== Nexilin (Nexn), Mus musculus ==

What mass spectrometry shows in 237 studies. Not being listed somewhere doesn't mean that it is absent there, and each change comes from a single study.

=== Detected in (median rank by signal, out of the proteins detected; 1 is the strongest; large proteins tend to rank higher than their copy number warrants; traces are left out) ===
  gonadal white adipocytes — rank 68 of 7600 (1 study)
  calvaria — rank 210 of 4600 (1 study)
  full-grown oocytes — rank 180 of 3200 (2 studies, 160 to 200)
  pelvis — rank 250 of 6100 (1 study)
  mini-oocytes — rank 260 of 6000 (1 study)
  forearm bone — rank 270 of 6400 (1 study)
  diaphragm — rank 270 of 6100 (1 study)
  femur — rank 280 of 6200 (1 study)
  late 2-cell embryo — rank 290 of 5200 (2 studies, 200 to 380)
  cortical astrocytes — rank 330 of 6500 (1 study)
  late 1-cell embryo — rank 310 of 5200 (2 studies, 230 to 390)
  cardiac outflow tract — rank 360 of 6200 (1 study)
  oocytes — rank 240 of 2000 (8 studies, middle half 220 to 320)
  germinal vesicle oocytes — rank 340 of 3800 (2 studies, 220 to 450)
  C2C12 cells — rank 480 of 7200 (1 study)
  MII oocytes — rank 380 of 3800 (4 studies, 280 to 410)
  1-cell embryo — rank 340 of 2000 (2 studies, 270 to 400)
  left atrium — rank 570 of 5300 (2 studies, 410 to 720)
  4-cell embryo — rank 330 of 1700 (4 studies, 280 to 380)
  2-cell embryo — rank 360 of 1800 (2 studies, 350 to 360)
  morula — rank 410 of 2400 (4 studies, 320 to 540)
  right atrium — rank 640 of 5500 (2 studies, 450 to 840)
  right ventricle — rank 610 of 4800 (4 studies, 410 to 730)
  8-cell embryo — rank 390 of 1900 (4 studies, 280 to 540)
  muscle — rank 550 of 3500 (3 studies, 360 to 1600)
  oocytes and preimplantation embryos — rank 480 of 2600 (1 study)
  heart — rank 550 of 3400 (33 studies, middle half 370 to 820)
  left ventricle — rank 660 of 4700 (6 studies, 290 to 860)
  metaphase II oocytes — rank 390 of 1600 (1 study)
  heart left ventricle — rank 490 of 2500 (6 studies, 120 to 860)
  cardiomyocytes — rank 630 of 3900 (2 studies, 240 to 1000)
  heart infarct border zone — rank 570 of 2900 (1 study)
  superior mesenteric artery — rank 530 of 2400 (1 study)
  C2C12 myotubes — rank 650 of 3700 (4 studies, 140 to 2200)
  muscle-tendon junction — rank 630 of 3400 (1 study)
  thoracic aorta — rank 980 of 7900 (1 study)
  fibroblasts — rank 1100 of 7900 (1 study)
  adipose tissue — rank 1100 of 6500 (1 study)
  blastocyst — rank 890 of 4200 (5 studies, 600 to 2400)
  tibialis anterior muscle — rank 750 of 3000 (1 study)
  soleus muscle — rank 940 of 4500 (6 studies, 540 to 1600)
  embryonic heart ventricle — rank 320 of 500 (1 study)
  skeletal muscle — rank 850 of 3500 (14 studies, middle half 520 to 1100)
  quadriceps muscle — rank 810 of 3100 (3 studies, 730 to 1700)
  nucleus pulposus — rank 950 of 4300 (1 study)
  flexor digitorum brevis muscle — rank 630 of 1700 (1 study)
  extensor digitorum longus muscle — rank 1000 of 3400 (2 studies, 650 to 1400)
  MEF cells — rank 1300 of 5100 (1 study)
  aorta — rank 1100 of 4000 (4 studies, 800 to 1400)
  aortic root — rank 910 of 2400 (1 study)
  tenocytes — rank 1500 of 6200 (1 study)
  muscle stem cells — rank 1600 of 5900 (2 studies, 410 to 2700)
  embryonic fibroblasts — rank 1600 of 6400 (18 studies, middle half 1100 to 2700)
  tendon — rank 1200 of 3000 (2 studies, 760 to 1500)
  MH22a cells — rank 1700 of 6300 (1 study)
  gastrocnemius muscle — rank 1400 of 3800 (4 studies, 1000 to 1700)
  NIH-3T3 cells — rank 1900 of 6200 (2 studies, 1800 to 2000)
  epididymal white adipose tissue — rank 1900 of 5900 (2 studies, 1300 to 2400)
  thalamus — rank 2300 of 8800 (1 study)
  lung — rank 2000 of 6300 (15 studies, middle half 1500 to 2700)
  large intestine — rank 2100 of 7300 (1 study)
  intestine — rank 2200 of 7800 (2 studies, 1500 to 2900)
  aortic arch — rank 1100 of 1900 (2 studies)
  striatum — rank 1900 of 5700 (7 studies, 1400 to 2700)
  calvarial osteoblasts — rank 1800 of 4800 (1 study)
  primary myoblasts — rank 1900 of 5000 (2 studies, 850 to 2900)
  stomach — rank 2400 of 7700 (3 studies, 1600 to 3600)
  triceps brachii muscle — rank 1300 of 2000 (1 study)
  spinal cord — rank 2100 of 5400 (2 studies, 740 to 3500)
  lung fibroblasts — rank 2500 of 7100 (1 study)
  circle of Willis — rank 1900 of 4000 (1 study)
  cardiac endothelial cells — rank 1400 of 2100 (1 study)
  LLC cells — rank 2300 of 5500 (1 study)
  B16-F10 cells — rank 2700 of 7400 (1 study)
  ovary — rank 2800 of 7900 (1 study)
  glomeruli — rank 3100 of 9700 (1 study)
  kidney glomerulus — rank 2900 of 8800 (1 study)
  subcutaneous white adipose tissue — rank 2600 of 7100 (2 studies, 1300 to 4000)
  E0771 cells — rank 2500 of 6000 (1 study)
  pericytes — rank 2400 of 5000 (1 study)
  spleen — rank 3100 of 7500 (7 studies, 990 to 5000)
  brain — rank 3100 of 7500 (10 studies, middle half 2400 to 4300)
  jejunum — rank 3200 of 7600 (2 studies, 2300 to 4100)
  dorsal root ganglion — rank 3300 of 7900 (3 studies, 2300 to 4500)
  testis — rank 3400 of 8400 (3 studies, 1200 to 5600)
  skin fibroblasts — rank 2800 of 5400 (1 study)
  sciatic nerve — rank 3300 of 7000 (3 studies, 2300 to 3900)
  mesangial cells — rank 2300 of 3500 (1 study)
  cerebral cortex — rank 3700 of 8600 (1 study)
  lung neutrophils — rank 2600 of 3800 (1 study)
  cortical neurons — rank 3700 of 7700 (2 studies, 2600 to 4800)
  CD8+ T cells — rank 3600 of 7200 (2 studies, 2500 to 4700)
  cerebellum — rank 3700 of 6900 (3 studies, 2700 to 3900)
  colon — rank 3800 of 7500 (5 studies, 1900 to 4100)
  brown adipose tissue — rank 3100 of 4800 (2 studies, 2800 to 3400)
  kidney — rank 3700 of 6700 (6 studies, 2900 to 4100)
  liver — rank 3800 of 6400 (8 studies, middle half 3200 to 4600)
  paw skin — rank 4000 of 6900 (2 studies, 3500 to 4500)
  ML-1 cells — rank 4200 of 7000 (1 study)
  small intestine — rank 3900 of 6000 (2 studies, 3300 to 4500)
  subcutaneous adipose tissue — rank 4100 of 6200 (2 studies, 2300 to 5800)
  podocytes — rank 4500 of 7400 (1 study)
  gonadal adipose tissue — rank 4200 of 6400 (1 study)
  neuroblastoma tumor — rank 5300 of 8200 (2 studies, 4400 to 6200)

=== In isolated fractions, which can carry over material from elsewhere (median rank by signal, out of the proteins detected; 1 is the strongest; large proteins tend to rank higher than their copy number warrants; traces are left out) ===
  C2C12 cells, nucleus — rank 83 of 5800 (1 study)
  heart left ventricle, soluble fraction — rank 170 of 3800 (1 study)
  hepatic stellate cells, cytosol — rank 230 of 3100 (1 study)
  small intestinal epithelial cells, membranes — rank 460 of 6400 (1 study)
  heart, membranes — rank 450 of 4900 (1 study)
  skeletal muscle, insoluble fraction — rank 320 of 1800 (1 study)
  gonadal white adipocytes, culture medium — rank 680 of 6900 (1 study)
  E0771 LM2 cells, plasma membrane — rank 540 of 3300 (1 study)
  hepatic stellate cells, membranes — rank 800 of 3900 (1 study)
  heart, decellularized extracellular matrix — rank 660 of 2600 (1 study)
  heart, mitochondria — rank 860 of 3000 (1 study)
  embryonic stem cells, nucleus — rank 890 of 3100 (1 study)
  striatum, synaptosomes — rank 1800 of 7800 (1 study)

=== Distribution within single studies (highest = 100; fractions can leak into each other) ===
  liver 100, brain 3, kidney 3
  MII oocytes 100, 4-cell embryo 98, late 2-cell embryo 96, late 1-cell embryo 95, down to blastocyst 44
  skeletal muscle 100, muscle-tendon junction 88, tendon 26
  heart 100, skeletal muscle 46, large intestine 8, stomach 6, down to spleen 2
  sciatic nerve 100, dorsal root ganglion 99, dorsal spinal cord 71, paw skin 45
  striatum 100, tectum 47, cerebellum 46, frontal cortex 32, down to olfactory bulb 27

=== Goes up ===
  brain of C57BL/6J mice | 4 weeks vs 1 week of age | 1.6× (n=9)
  brown adipose tissue of adult mice | germline Ucp1 knockout vs wild type | 2.6× (n=8)
  mouse embryonic fibroblasts and early iPSC colonies during reprogramming with Yamanaka factors | CYLD-deficient vs wild-type, day 3 of reprogramming | 2× (n=3)
  immortalized mouse embryonic fibroblasts | Clpp knockout vs control, both with non-targeting siRNA | 1.9× (n=3)
  immortalized mouse embryonic fibroblasts | Clpp knockout plus Lonp1 knockdown vs control | 1.7× (n=3)
  hearts of 26-day-old Bud23 fl/fl mice | Bud23 knockout (Mck-Cre) vs Cre-negative littermate control | 2.2× (n=3)
  heart tissue of mice | heterozygous Chchd10 mutant knock-in vs wild type | 1.5× (n=4)
  inguinal white adipose tissue of adult male C57BL/6J mice | high-fat diet-induced obesity vs chow-fed control | 2.2× (n=5)
  liver of male C57BL/6 mice | CCl4 vs olive oil control | 2.2× (n=3)
  mouse MH22a hepatoma cells | tirapazamine-resistant subline (kept in 5 µM tirapazamine) vs parental line | 1.4× (n=3)
  oocytes isolated from mouse ovaries | postnatal day 5 vs day 2 | 3.7× (n=6)
  primary myoblasts isolated from mouse gastrocnemius muscle and expanded in culture | ERK inhibitor (24 h) vs DMSO | 3.3× (n=3)
  sciatic nerve of C57BL/6J mice | 14-week-old vs 4-week-old females | 1.5× (n=3)

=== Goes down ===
  blastocysts from C57BL/6J female x PWK/PhJ male mice, cultured in vitro from 8-cell embryos vs full-grown oocytes of C57BL/6J female mice | blastocyst vs full-grown oocyte | 5.9× (n=2)
  single pre-implantation mouse embryos | mTOR inhibitor (2 days) vs normal E4.5 | 2.1× (n=5)
  single pre-implantation mouse embryos | mTOR inhibitor (5 days) vs normal E4.5 | quantified only in E4.5 normal (n=4)
  mouse embryonic fibroblasts and early iPSC colonies during reprogramming with Yamanaka factors | day 3 vs day 0 of reprogramming, wild-type | 5.5× (n=3)
  mouse embryonic fibroblasts and early iPSC colonies during reprogramming with Yamanaka factors | day 3 vs day 0 of reprogramming, CYLD-deficient | 3.4× (n=3)
  gastrocnemius muscle of adult male mice | COX10 knockout vs wild type | 1.6× (n=3)
  kidney of C57BL/6J mice | 4 weeks vs 1 week of age | 1.8× (n=10)
  liver of C57BL/6J mice | 4 weeks vs 1 week of age | quantified only in 1 week (n=10)
  oocyte-like cells (mini-oocytes) induced in culture from mouse embryonic stem cells vs fully grown oocytes collected from ovaries of mice | 4F mini-oocytes (day 21) vs in vivo fully grown oocytes | 2.1× (n=3)
  oocyte-like cells (mini-oocytes) induced in culture from mouse embryonic stem cells vs fully grown oocytes collected from ovaries of mice | 8F mini-oocytes (day 21) vs in vivo fully grown oocytes | 1.9× (n=3)
  tibialis anterior skeletal muscle of adult mice | p300/CBP double knockout (day 3) vs wild type | 1.9× (n=3)
  tibialis anterior skeletal muscle of adult mice | p300/CBP double knockout (day 5) vs wild type | 2.5× (n=3)
  back skin of adult mice | imiquimod with vehicle gel vs vehicle gel only | 1.9× (n=6)

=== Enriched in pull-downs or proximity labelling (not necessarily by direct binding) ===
  biotin-phenol proximity-labeled streptavidin pull-downs from AAV-infected primary mouse cortical neurons | APEX2-CDK3 proximity labeling vs control AAV | 3.4× (n=3)
  streptavidin pull-downs from L3-L5 dorsal root ganglia of adult mice fed biotin water | Advillin-Cre TurboID vs Cre-negative control, both given biotin water | 6.8× (n=8)
  biotinylated proteins captured from hippocampal CA1 pyramidal neurons of mice | Homer1 intrabody-TurboID vs control TurboID | quantified only in Homer1-TurboID (n=4)

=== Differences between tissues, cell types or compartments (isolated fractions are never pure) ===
  Mus musculus | liver vs brain | 30× higher (n=2)
  Mus musculus | liver vs brain | 1.6× lower (n=2)
  Mus musculus nuclear extract | lung vs liver, ZT7 | quantified only in Lung ZT7 (n=3)
  Mus musculus nuclear extract | lung vs liver, ZT10 | quantified only in Lung ZT10 (n=3)
  Mus musculus | mesangial cells vs endothelial cells | quantified only in mesangial (n=5)
  heart tissue of mice | right atrium vs right ventricle | 1.6× lower (n=3)
  soleus muscle of mice, dissected into parts | tendon vs central muscle | 3.9× lower (n=4)
  soleus muscle of mice, dissected into parts | tendon vs muscle-tendon junction | 3.6× lower (n=4)

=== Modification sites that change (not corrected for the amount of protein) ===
  S16 phosphorylation (Q7TPW1): mouse 3T3-L1 adipocytes differentiated in culture | chronic insulin vs untreated, both insulin-stimulated | 1.6× higher (n=4)
  S16 phosphorylation (Q7TPW1): mouse Ba/F3 pro-B cells expressing JAK2 V617F | Ybx1 shRNA knockdown vs non-targeting shRNA | quantified only in shNT control (n=4)
  S16 phosphorylation (Q7TPW1): mouse embryonic stem cells grown in SILAC medium | etoposide (0.5 µM, 4 h) vs untreated | 1.7× higher (n=2)
  S244 phosphorylation (Q7TPW1): left ventricle tissue of adult mice | enalapril and metoprolol vs saline, in sham-operated mice | 1.9× lower (n=6)
  S288 phosphorylation (Q7TPW1): ULK1/ULK2 double knockout mouse embryonic fibroblasts | human ULK1 re-expression vs vector control, both starved in HBSS | 2× lower (n=5)
  S296 phosphorylation (Q7TPW1): mouse Ba/F3 pro-B cells expressing JAK2 V617F | Ybx1 shRNA knockdown vs non-targeting shRNA | 2.2× lower (n=4)
  S371 phosphorylation (Q7TPW1): embryonic hearts of E13.5 mice | Dp1Tyb (three Dyrk1a copies) vs Dp1Tyb with Dyrk1a reduced to two copies | 1.4× higher (n=5)
  S436 phosphorylation (Q7TPW1): ULK1/ULK2 double knockout mouse embryonic fibroblasts | HBSS starvation (1 h) vs fed DMEM, in ULK1-re-expressing cells | 1.5× higher (n=5)
  S436 phosphorylation (Q7TPW1): ULK1/ULK2 double knockout mouse embryonic fibroblasts | human ULK1 re-expression vs vector control, both starved in HBSS | 1.9× lower (n=5)
  S523 phosphorylation (Q7TPW1): left ventricle tissue of adult mice | enalapril and metoprolol vs saline, in sham-operated mice | 3.6× lower (n=6)
  S98 phosphorylation (Q7TPW1): quiescent primary lung fibroblasts from mice, grown to confluence in culture | 32 °C vs 37 °C, both in 350 mOsm/l medium | 1.3× higher (n=2)
  T301 phosphorylation (Q7TPW1): muscle bundles of mice | compound 258 (2 h) vs vehicle (2 h) | 2.5× higher (n=5)